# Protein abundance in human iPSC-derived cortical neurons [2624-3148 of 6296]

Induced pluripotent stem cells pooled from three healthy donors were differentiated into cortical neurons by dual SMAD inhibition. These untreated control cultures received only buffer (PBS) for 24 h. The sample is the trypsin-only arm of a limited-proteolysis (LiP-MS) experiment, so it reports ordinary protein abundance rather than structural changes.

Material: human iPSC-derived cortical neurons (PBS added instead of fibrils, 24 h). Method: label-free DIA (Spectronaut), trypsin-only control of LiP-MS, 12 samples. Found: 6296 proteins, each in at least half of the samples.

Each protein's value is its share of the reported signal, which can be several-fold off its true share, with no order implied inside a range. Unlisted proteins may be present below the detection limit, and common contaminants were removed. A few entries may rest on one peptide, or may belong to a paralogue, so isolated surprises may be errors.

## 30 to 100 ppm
AAGAB
ALKBH5
ANK3
ANXA4
ARFGAP1
ARL1
ARMC10
ARMC8
BCL2L13
C8orf82
COG5
CPSF2
DACH1
DAP3
DCPS
DDI2
DIAPH1
EFHD2
EHMT2
EI24
EIF2B3
EPS15
ERLIN1
EXOSC9
GDAP1L1
GLRX
H6PD
HMGCL
HMGN5
HSPA14
INCENP
LAGE3
LAMTOR4
LARS2
LPCAT4
M6PR
MAPK10
METAP1
MIA3
MID1
MMS19
MPI
MTOR
MYO18A
NEK9
NENF
NIPBL
NPLOC4
NUP58
NXT2
PAAF1
PAF1
PAK3
PCCA
PDIA5
PEX11B
POLB
POMGNT2
PPCS
PREX1
PRKACB
PRUNE1
PTCD1
PTPRZ1
RAC3
RAP2B
RBM26
RHOT2
ROGDI
SCD5
SELENBP1
SLC12A2
SMCHD1
SMNDC1
SMYD5
SSU72
TIMM23/TIMM23B
TMEM230
TMEM258
TPX2
TSNAX
UBL4A
XAB2
ZC2HC1A
ZMYM3
ZNF219
ZPR1

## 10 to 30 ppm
AAK1
AASS
ABCC1
ABI2
ABR
ACAA1
ACAD8
ACAP1
ACBD3
ACBD7
ACOT8
ADISSP
ADPRS
AFAP1
AGFG1
AGPAT4
AHCYL2
AKAP8
ALPL
AMER2
ANK2
ANKRD17
AP1S1
AP3M1
AQR
ARFGEF1
ARHGAP21
ARL2BP
ARL6IP6
ARL8B
ARMCX3
ARMT1
ARRB2
ARSB
ARVCF
ASF1A
ASPH
ASPSCR1
ATG3
ATM
ATP6AP2
ATP6V1C1
ATP6V1D
BAG1
BCKDHA
BCR
BET1
BOP1
BPTF
BRD2
BRIX1
BROX
BYSL
C8orf33
CACNA2D2
CADPS
CAMSAP1
CAND2
CANT1
CAPN7
CCDC12
CCZ1B/CCZ1
CD200
CD47
CD63
CD99
CDC34
CDK5
CDK5RAP3
CDK9
CDKN2AIP
CEP41
CERS5
CHAF1B
CHD7
CHERP
CHID1
CHKB
CHMP3
CHORDC1
CHPF2
CLCN7
CLGN
CMC1
CMTR1
CNOT10
CNOT3
COA4
COASY
COG8
COMMD3
COX7A2L
COX7B
CPNE2
CPOX
CPSF4
CPT2
CRAT
CRELD2
CRTAP
CSNK1A1
CTH
CTSA
CUTC
CYB5A
DARS2
DBR1
DCAKD
DCUN1D5
DDR1
DDX10
DDX24
DDX55
DERL2
DHPS
DHTKD1
DHX38
DHX8
DIP2B
DIPK2A
DLG1
DNAJC10
DNM1
DUSP3
DVL2
EBNA1BP2
EIF1
EIF2B4
EIPR1
EMC2
EMC4
EMC7
EP300
EPHB2
EPHX1
EPHX2
EPN1
ESYT2
EVI5L
EXOC6
FADS1
FAM120A
FAM241B
FARP1
FERMT2
FKBP9
FLII
FLYWCH2
FMC1
FPGT
FRYL
FYTTD1
GABPA
GALC
GALE
GAN
GATD1
GGA2
GINS4
GIT1
GM2A
GMPPA
GOLGB1
GPATCH8
GPSM1
GRSF1
GSDME
GTF3C1
GTF3C2
GTPBP4
HEATR1
HIGD1A
HIKESHI
HMOX2
HOOK3
HRAS
HS2ST1
HSPA12A
IGF2R
IGSF3
IGSF8
IMP3
IPO8
IQSEC1
ITGA5
KCTD15
KDM4A
KDM4B
KDSR
KIAA2013
KIF1B
KIF4A
KMT2A
KNTC1
KRR1
LAMC1
LANCL2
LDB1
LIMCH1
MAGED1
MAGOH
MAP1LC3A
MAPK8IP3
MARK3
MCMBP
MED28
MEN1
MEPCE
METTL16
METTL2A
METTL3
MEX3D
MGST2
MICAL1
MICOS13
MMGT1
MRE11
MRPL17
MRPL19
MRPL22
MRPL24
MRPL37
MRPL38
MRPS27
MRPS28
MSRA
MTFR1L
MTR
MVK
NADK2
NARS2
NBDY
NCAPG
NCK2
NCKIPSD
NCLN
NCS1
NDUFA11
NDUFA7
NDUFA8
NDUFAF3
NDUFB7
NDUFB8
NDUFC2
NDUFS2
NDUFS4
NECAB2
NECTIN2
NEGR1
NELFE
NGLY1
NIT2
NLGN4X
NME4
NOC3L
NOL11
NOP9
NRGN
NSD3
NT5C
NTM
NUDT4B/NUDT4
NUP153
NUP188
OSBPL9
OSGEP
PALS2
PAPOLA
PAPSS2
PC
PCBP4
PDK1
PEX19
PGM2
PGS1
PHF14
PHF20L1
PIP4K2A
PIP4K2B
PLCB3
PLOD3
PLXNB1
PNKP
PNMA1
POLDIP2
POLR1C
POLR2J
POP5
POU2F1
PPIE
PPIL4
PPP1R9B
PREPL
PRKAA1
PRKAR1A
PRPS2
PSD3
PSME3IP1
PSMG2
PTBP3
PTRHD1
PURB
PWP1
PYCR2
QPRT
RAB9A
RABGGTA
RAD50
RAPGEF1
RAPGEF6
RASA1
RASSF2
RBMXL1
RBPJ
RELN
RETREG3
RFTN1
RFX3
RLF
RMDN1
ROMO1
RPL37
RRAGC
RRAS2
RRM2
RRM2B
RRP9
RSF1
RUFY1
RUSF1
S100A11
SCAMP4
SCOC
SDC2
SDSL
SEC16A
SEL1L
SERF2
SHMT1
SHPK
SHPRH
SKIC2
SLC16A1
SLC25A12
SLC30A7
SLC39A10
SLIT3
SMIM20
SNAPIN
SNCG
SNX4
SORCS2
SOWAHC
SPART
SPCS1
SPTLC1
SQLE
SRP19
SRPK1
SRR
SSR3
STAU2
STRBP
STRIP1
STRN
SUCLG2
SYN1
SYNGR3
SYNJ2BP
TAOK2
TARS2
TBC1D13
TBC1D15
TBC1D24
TBC1D9B
TBL1XR1
TBL2
TBL3
TELO2
THOC3
TIGAR
TIMM44
TLE3
TM9SF4
TMEM126A
TMEM30A
TMX2
TNKS
TOM1
TOMM7
TRIO
TRIP12
TRIQK
TRMT5
TSFM
TSG101
TSPAN6
TSR1
TST
TTC5
UBE2Q1
UBE2T
UBE4A
UBR7
UCHL3
UFSP2
UNC45A
UPF3B
VASP
VKORC1L1
VMA22
VPS11
VPS16
VPS25
VPS4B
VWA5A
VWA8
WBP2
WDR12
WDR33
WDR44
WDR47
WDR54
WDR74
WIZ
WNT2B
WNT3
XXYLT1
YTHDC1
ZC3H18
ZCCHC3
ZCCHC8
ZIC2
ZMYND8
ZNF22
ZNF253
ZNF618
ZW10